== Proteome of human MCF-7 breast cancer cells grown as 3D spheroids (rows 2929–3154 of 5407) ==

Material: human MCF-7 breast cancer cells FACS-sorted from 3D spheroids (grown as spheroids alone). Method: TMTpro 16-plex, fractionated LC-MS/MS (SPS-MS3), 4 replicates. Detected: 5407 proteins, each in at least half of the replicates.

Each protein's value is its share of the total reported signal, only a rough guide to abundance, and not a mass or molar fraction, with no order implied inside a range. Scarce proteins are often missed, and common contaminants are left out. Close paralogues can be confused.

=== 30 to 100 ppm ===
Gene	Accession	Protein name
ABRAXAS2	Q15018	BRISC complex subunit Abraxas 2
ACBD7	Q8N6N7	Acyl-CoA-binding domain-containing protein 7
ACOT13	Q9NPJ3	Acyl-coenzyme A thioesterase 13
ACOT2	P49753	Acyl-coenzyme A thioesterase 2, mitochondrial
ACOX3	O15254	Peroxisomal acyl-coenzyme A oxidase 3
ACSL4	O60488	Long-chain-fatty-acid--CoA ligase 4
ACTA2	P62736	Actin, aortic smooth muscle
ADO	Q96SZ5	2-aminoethanethiol dioxygenase
ADRM1	Q16186	Proteasomal ubiquitin receptor ADRM1
AP1S1	P61966	AP-1 complex subunit sigma-1A
AP1S2	P56377	AP-1 complex subunit sigma-2
APPBP2	Q92624	Amyloid protein-binding protein 2
ARMH3	Q5T2E6	Armadillo-like helical domain-containing protein 3
ASAP3	Q8TDY4	Arf-GAP with SH3 domain, ANK repeat and PH domain-containing protein 3
ATP2C1	P98194	Calcium-transporting ATPase type 2C member 1
BAP1	Q92560	Ubiquitin carboxyl-terminal hydrolase BAP1
BCKDK	O14874	Branched-chain alpha-ketoacid dehydrogenase kinase
BCL9L	Q86UU0	B-cell CLL/lymphoma 9-like protein
C17orf75	Q9HAS0	Protein Njmu-R1
C3orf38	Q5JPI3	Uncharacterized protein C3orf38
CACUL1	Q86Y37	CDK2-associated and cullin domain-containing protein 1
CARD8	Q9Y2G2	Caspase recruitment domain-containing protein 8
CBX4	O00257	E3 SUMO-protein ligase CBX4
CCDC85C	A6NKD9	Coiled-coil domain-containing protein 85C
CCDC91	Q7Z6B0	Coiled-coil domain-containing protein 91
CD9	P21926	CD9 antigen
CDC27	P30260	Cell division cycle protein 27 homolog
CDC34	P49427	Ubiquitin-conjugating enzyme E2 R1
CEP55	Q53EZ4	Centrosomal protein of 55 kDa
CHEK2	O96017	Serine/threonine-protein kinase Chk2
CHST14	Q8NCH0	Carbohydrate sulfotransferase 14
CLSPN	Q9HAW4	Claspin
COIL	P38432	Coilin
COMMD4	Q9H0A8	COMM domain-containing protein 4
COPS7A	Q9UBW8	COP9 signalosome complex subunit 7a
COX4I1	P13073	Cytochrome c oxidase subunit 4 isoform 1, mitochondrial
CTDP1	Q9Y5B0	RNA polymerase II subunit A C-terminal domain phosphatase
CUL4A	Q13619	Cullin-4A
CWC27	Q6UX04	Spliceosome-associated protein CWC27 homolog
CXorf38	Q8TB03	Uncharacterized protein CXorf38
CYTH2	Q99418	Cytohesin-2
DAB2IP	Q5VWQ8	Disabled homolog 2-interacting protein
DAG1	Q14118	Dystroglycan 1
DCTN4	Q9UJW0	Dynactin subunit 4
DDAH1	O94760	N(G),N(G)-dimethylarginine dimethylaminohydrolase 1
DDB2	Q92466	DNA damage-binding protein 2
DDX31	Q9H8H2	ATP-dependent DNA helicase DDX31
DGUOK	Q16854	Deoxyguanosine kinase, mitochondrial
DHX37	Q8IY37	Probable ATP-dependent RNA helicase DHX37
DHX57	Q6P158	Putative ATP-dependent RNA helicase DHX57
DIS3	Q9Y2L1	Exosome complex exonuclease RRP44
DOCK6	Q96HP0	Dedicator of cytokinesis protein 6
DSCC1	Q9BVC3	Sister chromatid cohesion protein DCC1
DSN1	Q9H410	Kinetochore-associated protein DSN1 homolog
DUS1L	Q6P1R4	tRNA-dihydrouridine(16/17) synthase [NAD(P)(+)]-like
DUSP12	Q9UNI6	Dual specificity protein phosphatase 12
DUSP23	Q9BVJ7	Dual specificity protein phosphatase 23
DYNLRB1	Q9NP97	Dynein light chain roadblock-type 1
ECT2	Q9H8V3	Protein ECT2
EEIG1	Q5T9C2	Early estrogen-induced gene 1 protein
EGFR	P00533	Epidermal growth factor receptor
EHHADH	Q08426	Peroxisomal bifunctional enzyme
EIF4EBP1	Q13541	Eukaryotic translation initiation factor 4E-binding protein 1
EMD	P50402	Emerin
ENDOD1	O94919	Endonuclease domain-containing 1 protein
ERCC6L	Q2NKX8	DNA excision repair protein ERCC-6-like
ERH	P84090	Enhancer of rudimentary homolog
ESRP1	Q6NXG1	Epithelial splicing regulatory protein 1
EXOC6	Q8TAG9	Exocyst complex component 6
EXOSC1	Q9Y3B2	Exosome complex component CSL4
EXOSC3	Q9NQT5	Exosome complex component RRP40
FAHD2A	Q96GK7	Oxaloacetate tautomerase FAHD2A, mitochondrial
FAM83D	Q9H4H8	Protein FAM83D
FHIP2A	Q5W0V3	FHF complex subunit HOOK interacting protein 2A
FHOD1	Q9Y613	FH1/FH2 domain-containing protein 1
FUT8	Q9BYC5	Alpha-(1,6)-fucosyltransferase
GATD1	Q8NB37	Glutamine amidotransferase-like class 1 domain-containing protein 1
GCA	P28676	Grancalcin
GLCCI1	Q86VQ1	Glucocorticoid-induced transcript 1 protein
GMPPB	Q9Y5P6	Mannose-1-phosphate guanylyltransferase catalytic subunit beta
GOLT1B	Q9Y3E0	Vesicle transport protein GOT1B
GORASP1	Q9BQQ3	Golgi reassembly-stacking protein 1
GPSM1	Q86YR5	G-protein-signaling modulator 1
GTF2H1	P32780	General transcription factor IIH subunit 1
HERC1	Q15751	Probable E3 ubiquitin-protein ligase HERC1
IFIT2	P09913	Interferon-induced protein with tetratricopeptide repeats 2
IPO8	O15397	Importin-8
IPO9	Q96P70	Importin-9
KBTBD2	Q8IY47	Kelch repeat and BTB domain-containing protein 2
KCTD12	Q96CX2	BTB/POZ domain-containing protein KCTD12
KDM1B	Q8NB78	Lysine-specific histone demethylase 2
KHK	P50053	Ketohexokinase
KHNYN	O15037	Protein KHNYN
KIAA1191	Q96A73	Putative monooxygenase p33MONOX
KIF2A	O00139	Kinesin-like protein KIF2A
KIFAP3	Q92845	Kinesin-associated protein 3
KMT2C	Q8NEZ4	Histone-lysine N-methyltransferase 2C
KTI12	Q96EK9	Protein KTI12 homolog
LAS1L	Q9Y4W2	Ribosomal biogenesis protein LAS1L
LGALS3BP	Q08380	Galectin-3-binding protein
LLPH	Q9BRT6	Protein LLP homolog
LRCH1	Q9Y2L9	Leucine-rich repeat and calponin homology domain-containing protein 1
LSM3	P62310	U6 snRNA-associated Sm-like protein LSm3
LUC7L	Q9NQ29	Putative RNA-binding protein Luc7-like 1
LUC7L3	O95232	Luc7-like protein 3
LZTFL1	Q9NQ48	Leucine zipper transcription factor-like protein 1
MAGEC2	Q9UBF1	Melanoma-associated antigen C2
MAGED1	Q9Y5V3	Melanoma-associated antigen D1
MAGI1	Q96QZ7	Membrane-associated guanylate kinase, WW and PDZ domain-containing protein 1
MCMBP	Q9BTE3	Mini-chromosome maintenance complex-binding protein
MED24	O75448	Mediator of RNA polymerase II transcription subunit 24
MIF	P14174	Macrophage migration inhibitory factor
MLF2	Q15773	Myeloid leukemia factor 2
MLKL	Q8NB16	Mixed lineage kinase domain-like protein
MORF4L2	Q15014	Mortality factor 4-like protein 2
MPG	P29372	DNA-3-methyladenine glycosylase
MRPL43	Q8N983	Large ribosomal subunit protein mL43
MRPL9	Q9BYD2	Large ribosomal subunit protein bL9m
MRPS2	Q9Y399	Small ribosomal subunit protein uS2m
MRPS33	Q9Y291	Small ribosomal subunit protein mS33
MTMR12	Q9C0I1	Myotubularin-related protein 12
MTMR14	Q8NCE2	Phosphatidylinositol-3,5-bisphosphate 3-phosphatase MTMR14
MTSS2	Q765P7	Protein MTSS 2
MTUS1	Q9ULD2	Microtubule-associated tumor suppressor 1
MVK	Q03426	Mevalonate kinase
NECAB1	Q8N987	N-terminal EF-hand calcium-binding protein 1
NEK9	Q8TD19	Serine/threonine-protein kinase Nek9
NENF	Q9UMX5	Neudesin
NOC4L	Q9BVI4	Nucleolar complex protein 4 homolog
NUB1	Q9Y5A7	NEDD8 ultimate buster 1
NUP58	Q9BVL2	Nucleoporin p58/p45
ORC2	Q13416	Origin recognition complex subunit 2
ORC4	O43929	Origin recognition complex subunit 4
OSBPL3	Q9H4L5	Oxysterol-binding protein-related protein 3
OSBPL9	Q96SU4	Oxysterol-binding protein-related protein 9
PALS2	Q9NZW5	Protein PALS2
PARP14	Q460N5	Protein mono-ADP-ribosyltransferase PARP14
PARVA	Q9NVD7	Alpha-parvin
PCBP3	P57721	Poly(rC)-binding protein 3
PCF11	O94913	Pre-mRNA cleavage complex 2 protein Pcf11
PDK3	Q15120	[Pyruvate dehydrogenase (acetyl-transferring)] kinase isozyme 3, mitochondrial
PDZD11	Q5EBL8	PDZ domain-containing protein 11
PEA15	Q15121	Astrocytic phosphoprotein PEA-15
PELP1	Q8IZL8	Proline-, glutamic acid- and leucine-rich protein 1
PHLDB2	Q86SQ0	Pleckstrin homology-like domain family B member 2
PIK3C2B	O00750	Phosphatidylinositol 4-phosphate 3-kinase C2 domain-containing subunit beta
PIK3C3	Q8NEB9	Phosphatidylinositol 3-kinase catalytic subunit type 3
PLEKHG3	A1L390	Pleckstrin homology domain-containing family G member 3
PNKD	Q8N490	Probable thioesterase PNKD
POGLUT3	Q7Z4H8	Protein O-glucosyltransferase 3
POLDIP3	Q9BY77	Polymerase delta-interacting protein 3
POLR1B	Q9H9Y6	DNA-directed RNA polymerase I subunit RPA2
PPIG	Q13427	Peptidyl-prolyl cis-trans isomerase G
PPIL2	Q13356	RING-type E3 ubiquitin-protein ligase PPIL2
PPOX	P50336	Protoporphyrinogen oxidase
PPP1R12B	O60237	Protein phosphatase 1 regulatory subunit 12B
PPP2R5C	Q13362	Serine/threonine-protein phosphatase 2A 56 kDa regulatory subunit gamma isoform
PPP4R1	Q8TF05	Serine/threonine-protein phosphatase 4 regulatory subunit 1
PRKRIP1	Q9H875	PRKR-interacting protein 1
PSME4	Q14997	Proteasome activator complex subunit 4
PSMG2	Q969U7	Proteasome assembly chaperone 2
PYCR3	Q53H96	Pyrroline-5-carboxylate reductase 3
RAB34	Q9BZG1	Ras-related protein Rab-34
RAMAC	Q9BTL3	RNA guanine-N7 methyltransferase activating subunit
RASAL1	O95294	RasGAP-activating-like protein 1
RFK	Q969G6	Riboflavin kinase
RINT1	Q6NUQ1	RAD50-interacting protein 1
RMDN3	Q96TC7	Regulator of microtubule dynamics protein 3
RNF41	Q9H4P4	E3 ubiquitin-protein ligase NRDP1
RPS26	P62854	Small ribosomal subunit protein eS26
RSBN1L	Q6PCB5	Lysine-specific demethylase RSBN1L
RTN3	O95197	Reticulon-3
SAMD9L	Q8IVG5	Sterile alpha motif domain-containing protein 9-like
SAMM50	Q9Y512	Sorting and assembly machinery component 50 homolog
SBF1	O95248	Myotubularin-related protein 5
SCAF4	O95104	SR-related and CTD-associated factor 4
SCAI	Q8N9R8	Protein SCAI
SF3B4	Q15427	Splicing factor 3B subunit 4
SGMS1	Q86VZ5	Phosphatidylcholine:ceramide cholinephosphotransferase 1
SH3BGRL2	Q9UJC5	SH3 domain-binding glutamic acid-rich-like protein 2
SH3PXD2B	A1X283	SH3 and PX domain-containing protein 2B
SIN3B	O75182	Paired amphipathic helix protein Sin3b
SIRT2	Q8IXJ6	NAD-dependent protein deacetylase sirtuin-2
SLC35B2	Q8TB61	Adenosine 3'-phospho 5'-phosphosulfate transporter 1
SNAPIN	O95295	SNARE-associated protein Snapin
SNIP1	Q8TAD8	Smad nuclear-interacting protein 1
SNX15	Q9NRS6	Sorting nexin-15
SPDL1	Q96EA4	Protein Spindly
SPECC1	Q5M775	Cytospin-B
SRGAP1	Q7Z6B7	SLIT-ROBO Rho GTPase-activating protein 1
SSH1	Q8WYL5	Protein phosphatase Slingshot homolog 1
STARD13	Q9Y3M8	StAR-related lipid transfer protein 13
STK4	Q13043	Serine/threonine-protein kinase 4
SURF4	O15260	Surfeit locus protein 4
SYNGR2	O43760	Synaptogyrin-2
SYNJ2	O15056	Synaptojanin-2
TACC3	Q9Y6A5	Transforming acidic coiled-coil-containing protein 3
TAOK1	Q7L7X3	Serine/threonine-protein kinase TAO1
TARS3	A2RTX5	Threonine--tRNA ligase 2, cytoplasmic
TBC1D17	Q9HA65	TBC1 domain family member 17
TBRG4	Q969Z0	FAST kinase domain-containing protein 4
TEX2	Q8IWB9	Testis-expressed protein 2
THOC3	Q96J01	THO complex subunit 3
TIMELESS	Q9UNS1	Protein timeless homolog
TNIP1	Q15025	TNFAIP3-interacting protein 1
TP53RK	Q96S44	EKC/KEOPS complex subunit TP53RK
TPPP3	Q9BW30	Tubulin polymerization-promoting protein family member 3
TRIM24	O15164	Transcription intermediary factor 1-alpha
TRNAU1AP	Q9NX07	tRNA selenocysteine 1-associated protein 1
TRPS1	Q9UHF7	Zinc finger transcription factor Trps1
UBE2Q1	Q7Z7E8	Ubiquitin-conjugating enzyme E2 Q1
UBR2	Q8IWV8	E3 ubiquitin-protein ligase UBR2
UIMC1	Q96RL1	BRCA1-A complex subunit RAP80
USP36	Q9P275	Ubiquitin carboxyl-terminal hydrolase 36
UTP4	Q969X6	U3 small nucleolar RNA-associated protein 4 homolog
VPS50	Q96JG6	Syndetin
WDR45	Q9Y484	WD repeat domain phosphoinositide-interacting protein 4
WDR74	Q6RFH5	WD repeat-containing protein 74
WDR77	Q9BQA1	Methylosome protein WDR77
WDR82	Q6UXN9	WD repeat-containing protein 82
WWOX	Q9NZC7	WW domain-containing oxidoreductase
XPNPEP3	Q9NQH7	Xaa-Pro aminopeptidase 3
ZC3H15	Q8WU90	Zinc finger CCCH domain-containing protein 15
ZC3HC1	Q86WB0	Zinc finger C3HC-type protein 1
ZDHHC13	Q8IUH4	Palmitoyltransferase ZDHHC13
ZFYVE21	Q9BQ24	Zinc finger FYVE domain-containing protein 21